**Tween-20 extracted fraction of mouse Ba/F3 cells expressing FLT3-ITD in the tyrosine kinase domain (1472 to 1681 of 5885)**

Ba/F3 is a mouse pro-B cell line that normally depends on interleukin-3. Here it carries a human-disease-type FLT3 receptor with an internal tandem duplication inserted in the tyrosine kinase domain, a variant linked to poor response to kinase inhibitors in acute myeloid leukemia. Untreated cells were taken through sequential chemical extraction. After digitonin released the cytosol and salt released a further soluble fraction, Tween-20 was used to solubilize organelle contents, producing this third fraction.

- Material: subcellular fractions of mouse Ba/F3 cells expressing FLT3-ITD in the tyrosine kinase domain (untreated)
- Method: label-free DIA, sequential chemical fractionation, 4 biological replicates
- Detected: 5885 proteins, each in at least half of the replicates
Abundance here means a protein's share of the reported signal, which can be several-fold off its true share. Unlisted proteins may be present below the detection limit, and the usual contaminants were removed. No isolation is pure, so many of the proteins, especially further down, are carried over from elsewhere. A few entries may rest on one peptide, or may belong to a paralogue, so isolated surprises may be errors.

Inverted formin-2 (Inf2): 64 ppm, known location: cytoplasm and perinuclear region; Glutamyl-tRNA(Gln) amidotransferase subunit A, mitochondrial (Qrsl1): 64 ppm, known location: mitochondrion; Electron transfer flavoprotein-ubiquinone oxidoreductase, mitochondrial (Etfdh): 64 ppm, detected in 3 of 4, known location: mitochondrion; Protein FRG1 (Frg1): 64 ppm, known location: nucleus and cajal body; ATP-dependent clpX-like chaperone, mitochondrial (Clpx): 64 ppm, detected in 3 of 4, known location: mitochondrion; Large ribosomal subunit protein bL20m (Mrpl20): 64 ppm, detected in 3 of 4, known location: mitochondrion; Endoribonuclease LACTB2 (Lactb2): 64 ppm, known location: mitochondrion; Protein diaphanous homolog 1 (Diaph1): 64 ppm, known location: cell membrane and cell projection; REST corepressor 1 (Rcor1): 64 ppm, known location: nucleus; Iron-sulfur cluster transfer protein NUBPL (Nubpl): 64 ppm, detected in 3 of 4, known location: mitochondrion; Golgin subfamily A member 1 (Golga1): 64 ppm, known location: Golgi and cytoplasmic vesicle; Stathmin-2 (Stmn2): 64 ppm, known location: cytoplasm and perinuclear region; Iap: 64 ppm; Eukaryotic translation initiation factor 5B (Eif5b): 64 ppm, known location: cytoplasm.
Aflatoxin B1 aldehyde reductase member 2 (Akr7a2): 64 ppm, known location: mitochondrion and Golgi; Ragulator complex protein LAMTOR5 (Lamtor5): 64 ppm, known location: lysosome and cytoplasm; Very-long-chain enoyl-CoA reductase (Tecr): 63 ppm, known location: endoplasmic reticulum; ATP-dependent RNA helicase DDX3X (Ddx3x): 63 ppm, known location: cell membrane and nucleus; Calpastatin (Cast): 63 ppm; Glycogen [starch] synthase, muscle (Gys1): 63 ppm; Eprs: 63 ppm; Phospholipase A-2-activating protein (Plaa): 63 ppm, known location: nucleus and cytoplasm; Vinculin (Vcl): 63 ppm, known location: cell membrane and cell junction; Glycerol-3-phosphate dehydrogenase, mitochondrial (Gpd2): 63 ppm, detected in 3 of 4, known location: mitochondrion; WD repeat and HMG-box DNA-binding protein 1 (Wdhd1): 63 ppm, known location: nucleus and nucleoplasm; Xaa-Pro aminopeptidase 3 (Xpnpep3): 62 ppm, detected in 3 of 4, known location: mitochondrion and cytoplasm; Transport and Golgi organization protein 1 homolog (Mia3): 62 ppm, known location: endoplasmic reticulum; [Pyruvate dehydrogenase (acetyl-transferring)] kinase isozyme 3, mitochondrial (Pdk3): 62 ppm, detected in 3 of 4, known location: mitochondrion.
Tetraspanin-8 (Tspan8): 62 ppm, known location: cell membrane; Zinc finger CCHC domain-containing protein 8 (Zcchc8): 62 ppm, known location: nucleus and nucleoplasm; Mitochondrial intermediate peptidase (Mipep): 62 ppm, detected in 3 of 4, known location: mitochondrion; Sialate O-acetylesterase (Siae): 62 ppm, known location: lysosome and cytoplasm; Chloride channel CLIC-like protein 1 (Clcc1): 62 ppm, known location: endoplasmic reticulum; MORF4 family-associated protein 1 (Mrfap1): 62 ppm, known location: nucleus and cytoplasm; cAMP-dependent protein kinase catalytic subunit alpha (Prkaca): 62 ppm, known location: cytoplasm and cell membrane; 26S proteasome non-ATPase regulatory subunit 8 (Psmd8): 62 ppm; rRNA 2'-O-methyltransferase fibrillarin (Fbl): 62 ppm, known location: nucleus and nucleolus; DNA polymerase delta subunit 3 (Pold3): 62 ppm, known location: cytoplasm and nucleus; Ribosomal L1 domain-containing protein 1 (Rsl1d1): 62 ppm, known location: nucleus and nucleolus; Acyl carrier protein, mitochondrial (Ndufab1): 62 ppm, known location: mitochondrion; RNA-binding protein Musashi homolog 2 (Msi2): 62 ppm, known location: cytoplasm; Serine/threonine-protein kinase PAK 2 (Pak2): 61 ppm, known location: cytoplasm and nucleus.
Calcineurin subunit B type 1 (Ppp3r1): 61 ppm, known location: cytoplasm and cytosol; DNA topoisomerase 2-alpha (Top2a): 61 ppm, known location: cytoplasm and nucleus; GTPase KRas (Kras): 61 ppm, known location: cell membrane and endomembrane system; V-type proton ATPase subunit G 1 (Atp6v1g1): 61 ppm, known location: apical cell membrane; Chromodomain-helicase-DNA-binding protein 4 (Chd4): 61 ppm, known location: nucleus and cytoplasm; Cullin-1 (Cul1): 61 ppm; SUMO-activating enzyme subunit 2 (Uba2): 61 ppm, known location: cytoplasm and nucleus; Microsomal triglyceride transfer protein large subunit (Mttp): 61 ppm, known location: endoplasmic reticulum and Golgi; Alpha-centractin (Actr1a): 61 ppm, known location: cytoplasm and cytoskeleton; EF-hand and coiled-coil domain-containing protein 1 (Efcc1): 61 ppm; Zinc finger protein ZFPM1 (Zfpm1): 61 ppm, known location: nucleus; Calcium-binding protein 39-like (Cab39l): 61 ppm; E3 SUMO-protein ligase RanBP2 (Ranbp2): 61 ppm, known location: nucleus and nuclear pore complex; Neurolysin, mitochondrial (Nln): 61 ppm, known location: mitochondrion and cytoplasm.
Ddx23: 61 ppm; Arfaptin-2 (Arfip2): 61 ppm, known location: Golgi; RNA transcription, translation and transport factor protein (RTRAF): 61 ppm, known location: nucleus and cytoplasm; Ragulator complex protein LAMTOR2 (Lamtor2): 61 ppm, known location: late endosome membrane and lysosome; Replication factor C subunit 5 (Rfc5): 61 ppm, known location: nucleus; Mitochondrial import receptor subunit TOM70 (Tomm70): 60 ppm, known location: mitochondrion; Dolichyl-diphosphooligosaccharide--protein glycosyltransferase subunit STT3A (Stt3a): 60 ppm, detected in 3 of 4, known location: endoplasmic reticulum; Vesicle-associated membrane protein 3 (Vamp3): 60 ppm, known location: early endosome membrane and recycling endosome membrane; Nucleus accumbens-associated protein 1 (Nacc1): 60 ppm, known location: nucleus and cytoplasm; Elongin-B (Elob): 60 ppm, known location: nucleus; Sialidase-1 (Neu1): 60 ppm, known location: lysosome and cell membrane; Thiosulfate sulfurtransferase/rhodanese-like domain-containing protein 3 (Tstd3): 60 ppm; Histone deacetylase 1 (Hdac1): 60 ppm, known location: nucleus; AH receptor-interacting protein (Aip): 60 ppm, known location: cytoplasm.
EF-hand domain-containing protein D2 (Efhd2): 60 ppm, known location: membrane raft; Cytochrome c oxidase subunit NDUFA4 (Ndufa4): 60 ppm, detected in 3 of 4, known location: mitochondrion; Methylcrotonoyl-CoA carboxylase subunit alpha, mitochondrial (Mccc1): 60 ppm, detected in 3 of 4, known location: mitochondrion; Cell growth-regulating nucleolar protein (Lyar): 60 ppm, known location: nucleus and nucleolus; NADH dehydrogenase [ubiquinone] iron-sulfur protein 8, mitochondrial (Ndufs8): 60 ppm, detected in 3 of 4, known location: mitochondrion; Endophilin-A2 (Sh3gl1): 60 ppm, known location: cytoplasm and early endosome membrane; Cell cycle and apoptosis regulator protein 2 (Ccar2): 60 ppm, known location: nucleus and cytoplasm; Nuclear transcription factor Y subunit gamma (Nfyc): 60 ppm, known location: nucleus; Heat shock 70 kDa protein 4L (Hspa4l): 60 ppm, known location: cytoplasm and nucleus; Asparagine synthetase [glutamine-hydrolyzing] (Asns): 60 ppm; Alpha-adducin (Add1): 60 ppm, known location: cytoplasm and cytoskeleton; U4/U6.U5 tri-snRNP-associated protein 1 (Sart1): 60 ppm, known location: nucleus; Prefoldin subunit 6 (Pfdn6): 60 ppm; General transcription factor IIF subunit 2 (Gtf2f2): 60 ppm, known location: nucleus.
RNA-binding protein 25 (Rbm25): 60 ppm, known location: nucleus and cytoplasm; BMP-2-inducible protein kinase (Bmp2k): 59 ppm, known location: nucleus; Impad1: 59 ppm; Kars: 59 ppm; 3-ketodihydrosphingosine reductase (Kdsr): 59 ppm, known location: endoplasmic reticulum; Serine/threonine-protein phosphatase 2A catalytic subunit alpha isoform (Ppp2ca): 59 ppm, known location: cytoplasm and nucleus; Tars: 59 ppm; Ubiquitin carboxyl-terminal hydrolase 5 (Usp5): 59 ppm, known location: cytoplasm and stress granule; Complement component receptor 1-like protein (Cr1l): 59 ppm, known location: membrane; Alpha-actinin-1 (Actn1): 59 ppm, known location: cytoplasm and cytoskeleton; Neuroplastin (Nptn): 59 ppm, detected in 3 of 4, known location: cell membrane and postsynaptic density; D-dopachrome decarboxylase (Ddt): 59 ppm, known location: cytoplasm; Retinol dehydrogenase 14 (Rdh14): 59 ppm; Bis(5'-adenosyl)-triphosphatase enpp4 (Enpp4): 59 ppm, known location: cell membrane.
Glycerol-3-phosphate phosphatase (Pgp): 59 ppm; Sphingomyelin phosphodiesterase (Smpd1): 59 ppm, known location: lysosome and lipid droplet; Conserved oligomeric Golgi complex subunit 5 (Cog5): 58 ppm, known location: cytoplasm and cytosol; Friend virus susceptibility protein 1 (Fv1): 58 ppm; Zinc finger protein ubi-d4 (Dpf2): 58 ppm, known location: nucleus and cytoplasm; AP-1 complex subunit sigma-1A (Ap1s1): 58 ppm, known location: Golgi and cytoplasmic vesicle membrane; (Lyso)-N-acylphosphatidylethanolamine lipase (Abhd4): 58 ppm; Adenylate kinase isoenzyme 6 (Ak6): 58 ppm, detected in 3 of 4, known location: cytoplasm and nucleus; Golgi to ER traffic protein 4 homolog (Get4): 58 ppm, known location: cytoplasm and cytosol; FUN14 domain-containing protein 2 (Fundc2): 58 ppm, known location: mitochondrion and nucleus; Rho guanine nucleotide exchange factor 12 (Arhgef12): 58 ppm, detected in 3 of 4, known location: cytoplasm and membrane; Zinc finger CCCH domain-containing protein 18 (Zc3h18): 58 ppm, known location: nucleus; Tyrosine--tRNA ligase, mitochondrial (Yars2): 58 ppm, detected in 3 of 4, known location: mitochondrion; 26S proteasome non-ATPase regulatory subunit 3 (Psmd3): 58 ppm.
B-cell receptor-associated protein 29 (Bcap29): 58 ppm, known location: endoplasmic reticulum; Structural maintenance of chromosomes protein 2 (Smc2): 58 ppm, known location: nucleus and cytoplasm; PRELI domain containing protein 3B (Prelid3b): 58 ppm; Interleukin-3 receptor class 2 subunit beta (Csf2rb2): 58 ppm, detected in 3 of 4, known location: membrane; Mitotic spindle assembly checkpoint protein MAD1 (Mad1l1): 57 ppm, known location: nucleus and chromosome; Thromboxane-A synthase (Tbxas1): 57 ppm, known location: endoplasmic reticulum; WD40 repeat-containing protein SMU1 (Smu1): 57 ppm, known location: cytoplasm and nucleus; Transmembrane 7 superfamily member 3 (Tm7sf3): 57 ppm, known location: cell membrane; Coiled-coil domain-containing protein 12 (Ccdc12): 57 ppm; Nuclear autoantigenic sperm protein (Nasp): 57 ppm, known location: cytoplasm and nucleus; Succinate dehydrogenase assembly factor 2, mitochondrial (Sdhaf2): 57 ppm, known location: mitochondrion; ADP-ribose glycohydrolase MACROD1 (Macrod1): 57 ppm, known location: nucleus; Vesicle-associated membrane protein 7 (Vamp7): 57 ppm, known location: cytoplasmic vesicle and secretory vesicle membrane; DNA-directed RNA polymerases I, II, and III subunit RPABC1 (Polr2e): 57 ppm, known location: nucleus and nucleolus.
La-related protein 1 (Larp1): 57 ppm, known location: cytoplasm and cytoplasmic granule; D-amino-acid oxidase (Dao): 57 ppm, known location: peroxisome and cytoplasm; COP9 signalosome complex subunit 1 (Gps1): 57 ppm, known location: cytoplasm and nucleus; Plexin domain-containing protein 2 (Plxdc2): 57 ppm, known location: membrane; Polypyrimidine tract-binding protein 2 (Ptbp2): 57 ppm, known location: nucleus; Methionine aminopeptidase 2 (Metap2): 57 ppm, known location: cytoplasm; Scaffold attachment factor B1 (Safb): 57 ppm, detected in 3 of 4, known location: nucleus; Cyclin-dependent kinases regulatory subunit 2 (Cks2): 57 ppm; PEST proteolytic signal-containing nuclear protein (Pcnp): 57 ppm, known location: nucleus; Epidermal growth factor receptor substrate 15-like 1 (Eps15l1): 56 ppm, known location: cell membrane and nucleus; Symplekin (Sympk): 56 ppm, known location: cytoplasm and cytoskeleton; DNA topoisomerase 1 (Top1): 56 ppm, known location: nucleus and nucleolus; Zinc finger CCCH-type antiviral protein 1 (Zc3hav1): 56 ppm, known location: cytoplasm and nucleus; NADH dehydrogenase [ubiquinone] flavoprotein 3, mitochondrial (Ndufv3): 56 ppm, detected in 3 of 4, known location: mitochondrion.
Chromatin accessibility complex protein 1 (Chrac1): 56 ppm, known location: nucleus; Polyamine-transporting ATPase 13A2 (Atp13a2): 56 ppm, detected in 2 of 4, known location: lysosome and late endosome membrane; RNA-binding protein 8A (Rbm8a): 56 ppm, known location: nucleus and cytoplasm; Protein phosphatase 1 regulatory subunit 7 (Ppp1r7): 56 ppm, known location: nucleus; MYG1 exonuclease (Myg1): 56 ppm, known location: nucleus and nucleoplasm; Prefoldin subunit 2 (Pfdn2): 56 ppm, known location: nucleus and cytoplasm; Kinesin-like protein KIF11 (Kif11): 56 ppm, known location: cytoplasm and cytoskeleton; Density-regulated protein (Denr): 56 ppm, known location: cytoplasm; Dynactin subunit 1 (Dctn1): 56 ppm, known location: cytoplasm and cytoskeleton; Vigilin (Hdlbp): 56 ppm, known location: cytoplasm and nucleus; 2-methoxy-6-polyprenyl-1,4-benzoquinol methylase, mitochondrial (Coq5): 56 ppm, known location: mitochondrion; Wolframin (Wfs1): 56 ppm, known location: endoplasmic reticulum and cytoplasmic vesicle; Core-binding factor subunit beta (Cbfb): 56 ppm, known location: nucleus; Protein dpy-30 homolog (Dpy30): 56 ppm, known location: nucleus and Golgi.
Selenide, water dikinase 1 (Sephs1): 56 ppm, known location: cell membrane and nucleus; Testis-expressed protein 2 (Tex2): 56 ppm, known location: endoplasmic reticulum and nucleus; PDZ domain-containing protein 8 (Pdzd8): 56 ppm, known location: endoplasmic reticulum; Plasma membrane calcium-transporting ATPase 1 (Atp2b1): 55 ppm, known location: cell membrane and basolateral cell membrane; Uridine 5'-monophosphate synthase (Umps): 55 ppm; H/ACA ribonucleoprotein complex subunit DKC1 (Dkc1): 55 ppm, known location: nucleus and nucleolus; AP-1 complex subunit gamma-1 (Ap1g1): 55 ppm, known location: Golgi and cytoplasmic vesicle; Polymerase delta-interacting protein 3 (Poldip3): 55 ppm, detected in 3 of 4, known location: nucleus and cytoplasm; Translin (Tsn): 55 ppm, known location: cytoplasm and nucleus; Protein RER1 (Rer1): 55 ppm, detected in 3 of 4, known location: Golgi; Polypyrimidine tract-binding protein 3 (Ptbp3): 55 ppm; Interleukin-3 receptor subunit alpha (Il3ra): 55 ppm, detected in 3 of 4, known location: cell membrane and endomembrane system; Ubiquitin carboxyl-terminal hydrolase 39 (Usp39): 55 ppm, known location: nucleus; Trafficking protein particle complex subunit 3 (Trappc3): 55 ppm, known location: Golgi and endoplasmic reticulum.
NADH dehydrogenase [ubiquinone] iron-sulfur protein 7, mitochondrial (Ndufs7): 55 ppm, detected in 3 of 4, known location: mitochondrion; Vitamin K-dependent protein S (Pros1): 55 ppm, known location: secreted; Sorting nexin-14 (Snx14): 55 ppm, known location: lysosome and late endosome membrane; Voltage-dependent R-type calcium channel subunit alpha-1E (Cacna1e): 55 ppm, detected in 3 of 4, known location: membrane; Eukaryotic translation initiation factor 2 subunit 3, X-linked (Eif2s3x): 55 ppm, known location: cytoplasm and cytosol; Methylmalonate-semialdehyde/malonate-semialdehyde dehydrogenase [acylating], mitochondrial (Aldh6a1): 55 ppm, detected in 3 of 4, known location: mitochondrion; Obg-like ATPase 1 (Ola1): 55 ppm, known location: cytoplasm and nucleus; Aminopeptidase B (Rnpep): 55 ppm, known location: secreted; Vesicle-associated membrane protein-associated protein B (Vapb): 54 ppm, detected in 3 of 4, known location: endoplasmic reticulum; BSD domain-containing protein 1 (Bsdc1): 54 ppm; 2'-5'-oligoadenylate synthase 1A (Oas1a): 54 ppm, known location: cytoplasm and mitochondrion; Legumain (Lgmn): 54 ppm, known location: lysosome; Ubiquitin-conjugating enzyme E2 E1 (Ube2e1): 54 ppm, known location: nucleus; Guanine deaminase (Gda): 54 ppm.
All trans-polyprenyl-diphosphate synthase PDSS2 (Pdss2): 54 ppm, detected in 3 of 4, known location: mitochondrion; Poly [ADP-ribose] polymerase 1 (Parp1): 54 ppm, known location: chromosome and nucleus; Pre-mRNA-processing factor 40 homolog A (Prpf40a): 54 ppm, detected in 3 of 4, known location: nucleus; Ubiquitin-ribosomal protein eS31 fusion protein (Rps27a): 54 ppm, known location: cytoplasm and nucleus; Aldo-keto reductase family 1 member A1 (Akr1a1): 54 ppm, known location: cytoplasm and cytosol; Vesicle transport through interaction with t-SNAREs homolog 1B (Vti1b): 54 ppm, known location: early endosome membrane and late endosome membrane; C-type lectin domain family 2 member D (Clec2d): 54 ppm, known location: cell membrane; Group XIIA secretory phospholipase A2 (Pla2g12a): 54 ppm, known location: secreted and cytoplasm; Small ribosomal subunit protein bS16m (Mrps16): 54 ppm, detected in 3 of 4, known location: mitochondrion; Treacle protein (Tcof1): 53 ppm, known location: nucleus and nucleolus; Pla2g16: 53 ppm; Peptidyl-prolyl cis-trans isomerase FKBP3 (Fkbp3): 53 ppm, known location: nucleus; Tripeptidyl-peptidase 2 (Tpp2): 53 ppm, known location: cytoplasm and nucleus; Syntaxin-binding protein 2 (Stxbp2): 53 ppm.
Phosphatidylinositol 4-kinase alpha (Pi4ka): 53 ppm, known location: cytoplasm and cell membrane; Tetraspanin-3 (Tspan3): 53 ppm, detected in 3 of 4, known location: membrane; Proteasome subunit beta type-8 (Psmb8): 53 ppm, known location: cytoplasm and nucleus; Sorting nexin-17 (Snx17): 53 ppm, known location: cytoplasm and early endosome; S-adenosylhomocysteine hydrolase-like protein 1 (Ahcyl1): 53 ppm, known location: endoplasmic reticulum and cytoplasm; Lrmp: 53 ppm; GPI-anchor transamidase component PIGS (Pigs): 53 ppm, known location: endoplasmic reticulum; Disks large-associated protein 5 (Dlgap5): 53 ppm, known location: nucleus and cytoplasm; ATP synthase F(1) complex subunit epsilon, mitochondrial (Atp5f1e): 53 ppm, detected in 3 of 4, known location: mitochondrion; Protein DEK (Dek): 53 ppm, known location: nucleus; Protein arginine methyltransferase NDUFAF7, mitochondrial (Ndufaf7): 53 ppm, detected in 3 of 4, known location: mitochondrion; Non-lysosomal glucosylceramidase (Gba2): 53 ppm, known location: endoplasmic reticulum and Golgi; Vacuolar protein-sorting-associated protein 36 (Vps36): 53 ppm, known location: cytoplasm and endosome; Ribosomal RNA processing protein 1 homolog A (Rrp1): 53 ppm, known location: nucleus and nucleolus.